# galla-1, MIP18 family protein galla-1 in Drosophila melanogaster

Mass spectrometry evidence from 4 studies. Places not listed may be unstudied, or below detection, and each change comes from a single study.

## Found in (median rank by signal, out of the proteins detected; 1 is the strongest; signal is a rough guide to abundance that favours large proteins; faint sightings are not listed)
larva [#2200 of 5000 (1 study)]
prepupa [#3300 of 6900 (1 study)]

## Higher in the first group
Drosophila melanogaster prepupae | Lsp2 knockdown vs control | 1.8x (n=6)
Drosophila S2R+ cells | Fl(2)d knockdown vs lacZ control knockdown | 1.8x (n=4)

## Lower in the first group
dissected guts of adult female Drosophila melanogaster | P. entomophila infection (16 h) vs uninfected | 1.8x (n=5)
indirect flight muscles of adult Drosophila melanogaster | salm knockdown vs wild type | 1.8x (n=2)

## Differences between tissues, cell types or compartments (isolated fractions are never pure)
Drosophila melanogaster | jump muscle vs flight muscle | 2.8x lower (n=2)